== Arabidopsis thaliana Transcription initiation factor TFIID subunit 6 (TAF6) ==

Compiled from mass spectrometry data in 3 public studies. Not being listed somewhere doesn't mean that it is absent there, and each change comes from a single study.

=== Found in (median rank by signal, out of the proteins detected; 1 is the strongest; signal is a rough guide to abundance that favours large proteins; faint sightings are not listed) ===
  seedling  #4000 of 5800 (1 study)

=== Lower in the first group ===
  Arabidopsis thaliana plants; nitrogen starvation vs control with nitrogen, in atg5 knockout: 5.9x (n=4)
  Arabidopsis thaliana plants; nitrogen starvation vs control with nitrogen, in atg7 knockout: 4.7x (n=4)

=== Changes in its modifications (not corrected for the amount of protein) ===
  S426 phosphorylation (Q9MAU3): Arabidopsis thaliana suspension cell cultures; phosphate vs phosphate-starved: 5.4x higher (n=4)
  S429 phosphorylation (Q9MAU3): Arabidopsis thaliana suspension cell cultures; phosphate vs phosphate-starved: 5.9x higher (n=4)
  S434 phosphorylation (Q9MAU3): Arabidopsis thaliana suspension cell cultures; phosphate vs phosphate-starved: 5.5x higher (n=4)